Title: Interaction partners of a C-terminal EPOP mutant compared with wild-type EPOP in human HEK293 cells

EPOP acts as a bridge between the Elongin B/C heterodimer, bound via an N-terminal BC-box, and Polycomb repressive complex 2 (PRC2), bound via its C-terminal region. FLAG-HA-tagged wild-type EPOP and an EPOP mutant altered in the C-terminal region were stably expressed in HEK293 cells. Both baits were purified on anti-FLAG beads, and their partners were compared by label-free mass spectrometry.

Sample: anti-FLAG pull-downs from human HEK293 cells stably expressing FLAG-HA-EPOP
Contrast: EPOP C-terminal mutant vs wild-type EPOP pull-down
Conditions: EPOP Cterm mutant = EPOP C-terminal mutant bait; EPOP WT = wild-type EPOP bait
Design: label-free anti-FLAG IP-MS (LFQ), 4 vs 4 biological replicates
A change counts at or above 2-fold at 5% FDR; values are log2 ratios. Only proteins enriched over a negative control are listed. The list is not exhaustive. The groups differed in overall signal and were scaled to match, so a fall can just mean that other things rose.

Of 887 proteins tested, 47 were higher and 11 lower in “EPOP Cterm mutant” than in “EPOP WT”.

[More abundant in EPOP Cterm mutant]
P4HA1 – Prolyl 4-hydroxylase subunit alpha-1	+4.9, q=0.002
CREBBP – CREB-binding protein	+4.8, q=0.02
PDLIM5 – PDZ and LIM domain protein 5	+3.8, q=0.03
MAGED1 – Melanoma-associated antigen D1	+3.7, q=0.002
POLR2A – DNA-directed RNA polymerase II subunit RPB1	+3.7, q=0.01
UBR5 – E3 ubiquitin-protein ligase UBR5	+3.5, q=0.01
NUP214 – Nuclear pore complex protein Nup214	+3.3, q=0.004
FASN – Fatty acid synthase	+3.3, q=0.01
POLR2B – DNA-directed RNA polymerase II subunit RPB2	+3.2, q=0.02
ZC3H14 – Zinc finger CCCH domain-containing protein 14	+3.1, q=0.02
TRAFD1 – TRAF-type zinc finger domain-containing protein 1	+3.0, q=0.001
CAD – Multifunctional protein CAD	+2.9, q=0.02
PDLIM7 – PDZ and LIM domain protein 7	+2.8, q=0.02
PRKAR1A – cAMP-dependent protein kinase type I-alpha regulatory subunit	+2.7, q=0.02
CAVIN1 – Caveolae-associated protein 1	+2.4, q=0.03
CIZ1 – Cip1-interacting zinc finger protein	+2.3, q=0.02
CHAMP1 – Chromosome alignment-maintaining phosphoprotein 1	+2.2, q=0.02
TUBB2B – Tubulin beta-2B chain	+2.2, q=0.02
ZC3H11A – Zinc finger CCCH domain-containing protein 11A	+2.2, q=0.02
DNAJA1 – DnaJ homolog subfamily A member 1	+2.2, q=0.02
TUBG1/TUBG2 – Tubulin gamma-1 chain	+2.1, q=0.03
EP300 – Histone acetyltransferase p300	+2.1, q=0.04
CCT4 – T-complex protein 1 subunit delta	+2.1, q=0.008
GANAB – Neutral alpha-glucosidase AB	+2.0, q=0.03
RCN1 – Reticulocalbin-1	+1.9, q=0.04
ELOB – Elongin-B	+1.9, q=0.02
KDM2A – Lysine-specific demethylase 2A	+1.8, q=0.02
PML – Protein PML	+1.8, q=0.03
MDN1 – Midasin	+1.8, q=0.02
SEC16A – Protein transport protein Sec16A	+1.7, q=0.04
PHF6 – PHD finger protein 6	+1.7, q=0.03
NCOR2 – Nuclear receptor corepressor 2	+1.7, q=0.03
MRE11 – Double-strand break repair protein MRE11	+1.6, q=0.03
CEP170B – Centrosomal protein of 170 kDa protein B	+1.6, q=0.03
KDM1A – Lysine-specific histone demethylase 1A	+1.6, q=0.01
PPP2R1A – Serine/threonine-protein phosphatase 2A 65 kDa regulatory subunit A alpha isoform	+1.6, q=0.02
SMC3 – Structural maintenance of chromosomes protein 3	+1.5, q=0.03
FUBP3 – Far upstream element-binding protein 3	+1.5, q=0.03
ZNF516 – Zinc finger protein 516	+1.5, q=0.05
TRIM28 – Transcription intermediary factor 1-beta	+1.3, q=0.03
TUBB – Tubulin beta chain	+1.3, q=0.03
PEAK1 – Inactive tyrosine-protein kinase PEAK1	+1.3, q=0.03
UBAP2L – Ubiquitin-associated protein 2-like	+1.3, q=0.03
TUBB4B – Tubulin beta-4B chain	+1.3, q=0.03
TUBA1B – Tubulin alpha-1B chain	+1.2, q=0.05
WDR82 – WD repeat-containing protein 82	+1.1, q=0.03
PRCC – Proline-rich protein PRCC	+1.1, q=0.02

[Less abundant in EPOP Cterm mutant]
EZH1 – Histone-lysine N-methyltransferase EZH1	-7.6, q=3e-06
MTF2 – Metal-response element-binding transcription factor 2	-6.8, q=7e-06
SUZ12 – Polycomb protein SUZ12	-6.4, q=3e-06
EZH2 – Histone-lysine N-methyltransferase EZH2	-6.1, q=3e-06
PHF19 – PHD finger protein 19	-3.7, q=0.0005
RSL1D1 – Ribosomal L1 domain-containing protein 1	-3.1, q=0.02
RBBP4 – Histone-binding protein RBBP4	-2.6, q=0.002
KPNA1 – Importin subunit alpha-5	-2.5, q=0.03
RFC1 – Replication factor C subunit 1	-1.8, q=0.02
RBBP7 – Histone-binding protein RBBP7	-1.7, q=0.01

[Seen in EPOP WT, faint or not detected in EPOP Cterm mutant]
PHF1 – PHD finger protein 1	4/4 replicates

PRC2 subunits are recovered much less with the C-terminal mutant; these include the core subunits EZH1, EZH2 and SUZ12, the accessory subunits MTF2 and PHF19, and the histone-binding proteins RBBP4/7. Elongin B is not lost and is even somewhat higher. Several proteins recovered more with the mutant, such as FASN, CAD, P4HA1 and chaperones, are abundant proteins that often bind nonspecifically, so their gain may partly reflect higher background rather than specific binding.